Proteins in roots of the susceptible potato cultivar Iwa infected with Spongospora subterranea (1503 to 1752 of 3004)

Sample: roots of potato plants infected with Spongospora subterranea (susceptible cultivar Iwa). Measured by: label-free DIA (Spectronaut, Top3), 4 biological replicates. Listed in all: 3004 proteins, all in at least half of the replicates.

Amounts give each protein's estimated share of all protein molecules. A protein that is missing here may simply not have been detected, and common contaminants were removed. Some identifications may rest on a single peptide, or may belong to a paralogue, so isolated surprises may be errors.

• AT-hook motif nuclear-localized protein (LOC102578251) [M1AXN3] — 0.016%
• 1-O-acylglucose:anthocyanin-O-acyltransferase (M1APV1) — 0.016%
• S-adenosylmethionine synthase (LOC102586863) [M1CQT1] — 0.016%
• AP47/50p (LOC102600994) [M1BU14] — 0.016%
• Nitrite reductase (LOC102596437) [M1AEW6] — 0.016%
• Glutamine synthetase (LOC102595103) [M1C6B8] — 0.016%
• Nudix hydrolase domain-containing protein (A0A0H5QYG3) from Spongospora subterranea — 0.016%
• Cytochrome b5 (LOC102581306) [M1A3J2] — 0.016%
• Dehydroascorbate reductase (M1BA41) — 0.016%
• KH domain-containing protein (LOC102600656) [M1CCR6] — 0.016%
• Serine protease (LOC102594371) [M1DCI3] — 0.016%
• Uricase (M0ZPB6) — 0.016%
• High-affinity nitrate transporter (LOC102588458) [M1AVG9] — 0.016%
• Arginine/serine-rich splicing factor (M1B661) — 0.015%
• Tetratricopeptide repeat protein (LOC102592083) [M1ASC6] — 0.015%
• Catechol O-methyltransferase (LOC102601955) [M1ASL1] — 0.015%
• Uncharacterized protein (M1AC49) — 0.015%
• D-lactate dehydrogenase (M1AGJ4) — 0.015%
• Heat shock 70 kDa protein, mitochondrial (M0ZU24) — 0.015%
• Cyclic phosphodiesterase (LOC102587421) [M1CRL3] — 0.015%
• 34 kDa outer mitochondrial membrane protein porin (LOC102577832) [M0ZPM9] — 0.015%
• Arabinogalactan protein (LOC102593204) [M1DNK1] — 0.015%
• Ribulose bisphosphate carboxylase small subunit, chloroplastic 2 (RBCS2) [P26574] — 0.015%
• Prolyl oligopeptidase (M1CTG2) — 0.015%
• Eukaryotic translation initiation factor 3f, eif3f (M1CNR2) — 0.015%
• Ran GTPase-activating protein 1 (RANGAP1) [M1DBH4] — 0.015%
• Peptidase M28 family protein (LOC102606327) [M0ZHM7] — 0.015%
• Centromeric protein E (LOC102596400) [M1AWS1] — 0.015%
• Ribosomal protein S9 (LOC102587067) [M1C6M4] — 0.015%
• Vacuolar protein sorting-associated protein 62 (LOC102578745) [M1D1L8] — 0.015%
• PR1 protein (M1DFN5) — 0.015%
• Glutamine synthetase (LOC102603663) [M0ZZ31] — 0.015%
• Non-specific lipid-transfer protein (LOC102589672) [M1D7X5] — 0.015%
• Ran GTPase-activating protein 2 (RANGAP2) [M1AI54] — 0.015%
• Phytosulfokine receptor (LOC102602831) [M1BCM0] — 0.015%
• Proteasome subunit beta (A0A0H5R549) from Spongospora subterranea — 0.015%
• 26S proteasome subunit RPN7 (LOC102600142) [M1C8Q0] — 0.015%
• Triacylglycerol lipase (LOC102600648) [M1AN86] — 0.015%
• Aminomethyltransferase, mitochondrial (GDCST) [P54260] — 0.015%
• Elicitor-inducible cytochrome P450 (LOC102597167) [M1C3J2] — 0.015%
• Amine oxidase (LOC102591556) [M1BN80] — 0.015%
• GmCK3p (LOC102605097) [M1BWC2] — 0.015%
• Hydrolase (M1DB55) — 0.015%
• Peroxidase (LOC102580868) [M1CZL9] — 0.015%
• Ribosomal protein eL8/eL30/eS12/Gadd45 domain-containing protein (A0A0H5QI72) from Spongospora subterranea — 0.015%
• Transmembrane protein (LOC102586576) [M1BA40] — 0.015%
• Leucine-rich repeat family protein (LOC102595354) [M1A6U3] — 0.015%
• Sn-2 protein (LOC102584942) [M0ZQZ3] — 0.015%
• Sinapyl alcohol dehydrogenase 2 (LOC102604900) [M1A382] — 0.015%
• 40S ribosomal protein S7 (LOC102589285) [M1A449] — 0.015%
• Leucyl-tRNA synthetase (LOC102583300) [M1B054] — 0.015%
• Glutathione peroxidase (LOC102599983) [M1A1S0] — 0.015%
• C2 domain-containing protein (M1A6S9) — 0.015%
• Probable tRNA N6-adenosine threonylcarbamoyltransferase (GCP2) [M1AP61] — 0.015%
• Dihydrolipoyl dehydrogenase (A0A0H5R6A8) from Spongospora subterranea — 0.015%
• THAP domain-containing protein 4 (LOC102588045) [M1B125] — 0.015%
• Fumarylacetoacetase (A0A0H5RJU9) from Spongospora subterranea — 0.015%
• Eukaryotic translation initiation factor 3 subunit I (LOC102592807) [M1AJ32] — 0.015%
• Glycosyltransferase (LOC102579078) [M1CAF1] — 0.015%
• ARGONAUTE 1 (LOC102595869) [M1CK99] — 0.015%
• Probable bifunctional methylthioribulose-1-phosphate dehydratase/enolase-phosphatase E1 (LOC102592458) [M1AX74] — 0.015%
• Thylakoid lumenal 15 kDa protein, chloroplast (LOC102604196) [M1D9C7] — 0.015%
• Short chain alcohol dehydrogenase (M1D5C0) — 0.015%
• Alcohol dehydrogenase (LOC102585018) [M1AWF1] — 0.015%
• Respiratory burst oxidase homolog protein C (RBOHC) [Q2HXL0] — 0.015%
• NADH-ubiquinone oxidoreductase 12 kDa subunit, mitochondrial (LOC102600377) [M1C4B0] — 0.015%
• 3-isopropylmalate dehydratase (LOC102602969) [M1B1N3] — 0.015%
• L-asparaginase (LOC102582048) [M1C9Z4] — 0.015%
• Eukaryotic initiation factor 4A-14 (LOC102597872) [M1AEQ1] — 0.015%
• Alpha-rhamnosidase (M1AZ62) — 0.015%
• Xylem serine proteinase 1 (M1BGF3) — 0.015%
• Formamidase (LOC102591839) [M1CC20] — 0.015%
• SET protein, phospatase 2A inhibitor (M1A9L1) — 0.015%
• Branched-chain amino acid aminotransferase (M1CS94) — 0.015%
• Beta-galactosidase (M0ZHI5) — 0.015%
• Phosphonopyruvate decarboxylase (M0ZVA1) — 0.015%
• WD-repeat protein (M1D1Q8) — 0.015%
• H/ACA ribonucleoprotein complex subunit 4 (LOC102596957) [M1AB98] — 0.015%
• Piwi domain-containing protein (A0A0H5QZP3) from Spongospora subterranea — 0.015%
• Protein phosphatase 2A (LOC102591082) [M1AZM2] — 0.015%
• Allyl alcohol dehydrogenase (LOC102599848) [M1A1D9] — 0.015%
• Quinone oxidoreductase (LOC102584583) [M1CNU3] — 0.015%
• Translation initiation factor IF-2 (M1AW30) — 0.015%
• Ubiquitin-associated /TS-N domain-containing protein (LOC102584411) [M0ZZV1] — 0.015%
• Probable 6-phosphogluconolactonase (LOC102590313) [M1CR61] — 0.015%
• Acyl-coenzyme A oxidase (LOC102587406) [M1A129] — 0.015%
• Receptor protein kinase (LOC102591184) [M1AM44] — 0.015%
• Tropinone reductase homolog (LOC102590679) [M1BUG6] — 0.015%
• Spermidine synthase (LOC102582757) [M1AID3] — 0.015%
• Peptidylprolyl isomerase (LOC102588177) [M0ZIF8] — 0.015%
• Deoxyuridine 5'-triphosphate nucleotidohydrolase (LOC102604055) [M1C1X2] — 0.015%
• ATP citrate synthase (LOC102585745) [M1B1S3] — 0.015%
• Alcohol dehydrogenase (LOC102599797) [M1C4X8] — 0.015%
• Methionine aminopeptidase (M1CGD0) — 0.015%
• Peptidyl-prolyl cis-trans isomerase (LOC102589666) [M1CZP5] — 0.015%
• Ribosome production factor 2 homolog (LOC102597675) [M1CQ87] — 0.014%
• Alpha-L-fucosidase 2 (LOC102585911) [M1CAY2] — 0.014%
• Pyruvate dehydrogenase E1 component subunit beta (LOC102604284) [M1ABY8] — 0.014%
• Carboxypeptidase (LOC102601568) [M1ASA9] — 0.014%
• Ribose-phosphate diphosphokinase (M1C8T1) — 0.014%
• Subtilase (M1AP96) — 0.014%
• Steroid nuclear receptor, ligand-binding (LOC102588284) [M1AY74] — 0.014%
• ATP-dependent clp protease (M0ZXB6) — 0.014%
• Catechol O-methyltransferase (LOC102590869) [M0ZIL7] — 0.014%
• Electron transfer flavoprotein subunit alpha (M0ZKQ9) — 0.014%
• Periplasmic beta-glucosidase (LOC102604870) [M1AKA9] — 0.014%
• Proteasome inhibitor (M1C8X9) — 0.014%
• Eukaryotic translation initiation factor 3 subunit A (M1AHP3) — 0.014%
• S-(hydroxymethyl)glutathione dehydrogenase (LOC102577476) [M1ACT7] — 0.014%
• Nuclear transport factor (LOC102578813) [M1BT01] — 0.014%
• Endoglucanase (LOC102583923) [M1AFJ4] — 0.014%
• Alkaline/neutral invertase (LOC102602949) [M1AJ68] — 0.014%
• 4-amino-4-deoxychorismate lyase (M1BLH3) — 0.014%
• Transmembrane emp24 domain-containing protein 10 (LOC102591360) [M0ZK15] — 0.014%
• Ribosomal protein L37 (M1BDD8) — 0.014%
• CXE carboxylesterase (M1A8P1) — 0.014%
• Alpha-L-fucosidase 2 (LOC102583888) [M1CHN7] — 0.014%
• Thioredoxin M3, chloroplastic (M1CFU8) — 0.014%
• Alcohol dehydrogenase (LOC102595131) [M1D596] — 0.014%
• 2-oxoglutarate-dependent dioxygenase (LOC102602308) [M1AUM2] — 0.014%
• RNA binding protein (M1BSI8) — 0.014%
• Urease (M0ZL71) — 0.014%
• Short-chain alcohol dehydrogenase (LOC102592304) [M1A6H0] — 0.014%
• Ferritin (LOC102581985) [M1AH14] — 0.014%
• Acyltransferase (LOC102599218) [M1AHD1] — 0.014%
• 40S ribosomal protein S8 (LOC102584045) [M1BUI8] — 0.014%
• Elongation factor Tu (LOC102585459) [M1BJQ9] — 0.014%
• Mago nashi 2 (M1BVX0) — 0.014%
• RAB5B (LOC102600546) [M1ABT4] — 0.014%
• GrpE protein homolog (M1AZ78) — 0.014%
• Probable linoleate 9S-lipoxygenase 5 (LOX1.5) [Q43191] — 0.014%
• Aspartic proteinase nepenthesin-1 (LOC102583826) [M1AGR3] — 0.014%
• Stem 28 kDa glycoprotein (LOC102584576) [M0ZRE7] — 0.014%
• Methylglutaconyl-CoA hydratase, mitochondrial (M1CHB1) — 0.014%
• Glutathione S-transferase (LOC102589451) [M1AD88] — 0.014%
• 60S ribosomal export protein NMD3 (LOC102587719) [M1BCA6] — 0.014%
• Carboxypeptidase (LOC102580088) [M1CWY9] — 0.014%
• Prohibitin (RSI1) [M1BC19] — 0.014%
• Proline-rich protein 1 (LOC102587811) [M1CWL9] — 0.014%
• Riboflavin kinase (M1C1J2) — 0.014%
• T-complex protein 1 subunit eta (LOC102599617) [M1CGV3] — 0.014%
• Phospholipase D (M1C2T7) — 0.014%
• E1 ubiquitin-activating enzyme (LOC102600735) [M1CJ63] — 0.014%
• Uncharacterized protein (LOC102582984) [M1B0S5] — 0.014%
• Eukaryotic translation initiation factor 4F / eIF-4F, putative (LOC102597962) [M1ADJ0] — 0.014%
• Late embryogenesis (Lea) (LOC102586655) [M0ZGB1] — 0.014%
• Reticuline oxidase (LOC102596095) [M1C916] — 0.014%
• Fructokinase (M1C8V1) — 0.014%
• GEM 5 (LOC102591258) [M1A0U0] — 0.014%
• Serine-threonine protein kinase, plant-type (LOC102598363) [M1BEU2] — 0.014%
• Fasciclin-like arabinogalactan protein 10 (LOC102601845) [M1B588] — 0.014%
• Cytohesin 1, 2, 3 (LOC102582128) [M1AYU6] — 0.014%
• S-adenosylmethionine-dependent methyltransferase (LOC102596303) [M1APW6] — 0.014%
• Ras-related protein RABA2a (LOC102585266) [M1CBR3] — 0.014%
• Isopentenyl-diphosphate Delta-isomerase (LOC102595093) [M1C547] — 0.014%
• UDP-L-rhamnose synthase (LOC102601196) [M1C2T9] — 0.014%
• ATP binding / binding / protein kinase/ protein serine/threonine kinase/ protein tyrosine kinase (LOC107057660) [M1AK55] — 0.014%
• Enolase-phosphatase E1 (LOC102598247) [M1CCE3] — 0.014%
• DUF538 family protein (LOC102584190) [M1BWH7] — 0.014%
• Thioredoxin H (LOC102595471) [M0ZLX3] — 0.014%
• NADH-cytochrome b5 reductase (LOC102598093) [M1CQF8] — 0.014%
• Glycine cleavage system H protein (LOC102590851) [M1AP15] — 0.014%
• Basic 7S globulin 2 small subunit (M1BHB9) — 0.014%
• Peptidyl-prolyl cis-trans isomerase (LOC102586272) [M1A3D4] — 0.014%
• Hydroxyacylglutathione hydrolase cytoplasmic (LOC102584437) [Q3HRX3] — 0.014%
• Germin-like protein (M1BJT2) — 0.014%
• Plastid high chlorophyll fluorescence 136 (LOC102603196) [M0ZQN1] — 0.014%
• Peroxidase (LOC102592332) [M1C911] — 0.014%
• Proteasome subunit beta (A0A0H5RKB4) from Spongospora subterranea — 0.014%
• Large ribosomal subunit protein mL54 (LOC102588916) [M1BBR5] — 0.014%
• SGRP-1 protein (LOC102587499) [M1D7N7] — 0.014%
• Inorganic diphosphatase (LOC102587659) [M1AHQ4] — 0.014%
• UDP-glucose 6-dehydrogenase (LOC102604264) [M1CCS3] — 0.014%
• UDPG glucosyltransferase (LOC102579214) [M1BQI0] — 0.014%
• Peroxidase (LOC102580657) [M0ZIC4] — 0.014%
• O-fucosyltransferase family protein (LOC102578915) [M1BGP8] — 0.014%
• Diadenosine tetraphosphate synthetase (LOC102606369) [M1B4I6] — 0.014%
• Charged multivesicular body protein 4b (LOC102604550) [M1CTQ6] — 0.014%
• Thylakoid-bound ascorbate peroxidase 6 (LOC102595667) [M0ZJY9] — 0.014%
• V-type proton ATPase subunit (LOC102595807) [M1CQG4] — 0.014%
• Beta-hexosaminidase (LOC102589156) [M1D2R0] — 0.013%
• Xylulose kinase (LOC102596800) [M1A1K1] — 0.013%
• Small GTP-binding protein (LOC102587256) [M1BB74] — 0.013%
• 50S ribosomal protein L3 (LOC102579491) [M1B4B3] — 0.013%
• S-adenosylmethionine synthase (LOC102591461) [M1A0F3] — 0.013%
• Adenine phosphoribosyltransferase (M1A0P2) — 0.013%
• Tetratricopeptide repeat protein, tpr (M0ZWP6) — 0.013%
• Acyltransferase (M1CP05) — 0.013%
• Phosphoglycerate mutase (LOC102597832) [M1A7H3] — 0.013%
• SBT4E protein (LOC102601698) [M1A979] — 0.013%
• Calmodulin-binding protein (LOC102581064) [M1BM44] — 0.013%
• Serine/threonine-protein phosphatase (M1A5G2) — 0.013%
• 26S proteasome regulatory subunit RPN11 (LOC102605209) [M1AE01] — 0.013%
• Glutathione-S-transferase (LOC102587200) [M1ARE1] — 0.013%
• Phosphoesterase family protein (LOC102580356) [M1C2R6] — 0.013%
• Beta-glucosidase 01 (LOC102602430) [M1A782] — 0.013%
• Tryptophan decarboxylase (LOC102588273) [M1AG73] — 0.013%
• Epsin, N-terminal (LOC102599600) [M0ZZZ1] — 0.013%
• Anti-PCD protein (M0ZMR2) — 0.013%
• Hsr203J (LOC102603079) [M1BWB5] — 0.013%
• NPL4 family protein (LOC102604311) [M1C800] — 0.013%
• ATP citrate synthase (LOC102588828) [M1BK68] — 0.013%
• Serine/threonine-protein kinase SAPK10 (LOC102599363) [M1CFW5] — 0.013%
• Hemoglobin (M1D1V1) — 0.013%
• RNA-binding glycine-rich protein (LOC102580702) [M1CCV4] — 0.013%
• Serine/threonine-protein phosphatase (LOC102583934) [M1CB27] — 0.013%
• Ornithine decarboxylase (LOC102584472) [M1AM27] — 0.013%
• Oligouridylate binding protein (M1A189) — 0.013%
• Extensin (LOC102599437) [M1ABI2] — 0.013%
• Embryo-specific 3 (M1C755) — 0.013%
• Threonyl-tRNA synthetase (M1CW40) — 0.013%
• Subtilase (LOC102602357) [M1A980] — 0.013%
• Malate dehydrogenase (LOC102582818) [M1D2E4] — 0.013%
• Serine/threonine-protein phosphatase 5 (M1BGI9) — 0.013%
• 3-ketoacyl CoA thiolase 1 (LOC102589894) [M1BAK9] — 0.013%
• Xylem serine proteinase 1 (M1ADN7) — 0.013%
• 2,4-dihydroxyhept-2-ene-1,7-dioic acid aldolase (LOC102578228) [M1A587] — 0.013%
• Importin subunit alpha (LOC102578456) [M1B7C9] — 0.013%
• Isopenicillin N epimerase (LOC102604167) [M1D395] — 0.013%
• Mta/sah nucleosidase (LOC102584019) [M1CM17] — 0.013%
• Salicylic acid-binding protein 2 (LOC102599105) [M0ZJG4] — 0.013%
• Glutamate dehydrogenase (LOC102589055) [M1CN04] — 0.013%
• Chaperonin-60kD, ch60 (LOC102586554) [M0ZRS0] — 0.013%
• Transducin family protein (LOC102586442) [M1CSW3] — 0.013%
• Heterogeneous nuclear ribonucleoprotein A1 (LOC102605340) [M0ZU96] — 0.013%
• Delta TIP (LOC102596615) [M0ZRL0] — 0.013%
• Nucleic acid binding protein (LOC102601596) [M1CKN2] — 0.013%
• Major latex (M1ALE4) — 0.013%
• Pyrophosphate--fructose 6-phosphate 1-phosphotransferase subunit alpha (PFP-ALPHA) [M1CV13] — 0.013%
• Nucleosome-binding protein (LOC102597982) [M1CS15] — 0.013%
• Single-stranded DNA-binding protein WHY2, mitochondrial (WHY2) [D9J034] — 0.013%
• Cytochrome b-c1 complex subunit 6 (P48504) — 0.013%
• Auxin-induced beta-glucosidase (LOC102606442) [M1C3Q2] — 0.013%
• COP9 signalosome complex subunit 7 (M1CGJ9) — 0.013%
• Histidine triad (Hit) protein (LOC102602314) [M1CQE7] — 0.013%
• Glycolipid transfer protein (LOC102584092) [M1BS31] — 0.013%
• Chaperonin 21 (LOC102594350) [M0ZQW3] — 0.013%
• U2 snRNP auxiliary factor large subunit (M1AYI6) — 0.013%
• Transporter (LOC102579224) [M0ZXM8] — 0.013%
• Serine-threonine protein kinase, plant-type (M1ACQ2) — 0.013%
• Nucellin (M1D344) — 0.013%
• Basic 7S globulin 2 small subunit (LOC102590210) [M1AHY2] — 0.013%
• Pentatricopeptide repeat-containing protein (LOC102584900) [M1A228] — 0.013%
• Threonine synthase, chloroplastic (Q9MT28) — 0.013%
• 3-hydroxyacyl-CoA dehydrogenase (LOC102596014) [M0ZHQ8] — 0.013%
• Anthocyanidine rhamnosyl-transferase (M1BBL0) — 0.013%
• Serine protease (M1AXP1) — 0.013%
• Beta-mannosidase (LOC102586571) [M1CAY1] — 0.013%
• Phosphotransferase (HxkRP1) [Q8VWX3] — 0.013%
• Nucleic acid binding protein (M1AV72) — 0.013%